== Bos taurus SLFN11 – Uncharacterized protein [E1B9R8] ==

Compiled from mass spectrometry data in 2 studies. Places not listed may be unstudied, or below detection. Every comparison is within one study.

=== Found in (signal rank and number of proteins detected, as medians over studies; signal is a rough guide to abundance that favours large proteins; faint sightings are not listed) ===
• MDBK cells — no. 1900 of 3100 (1 study)
• MDBK cells (Bos taurus with Caprine alphaherpesvirus 1) — no. 2000 of 3100 (1 study)
• myoblasts — no. 3100 of 4800 (1 study)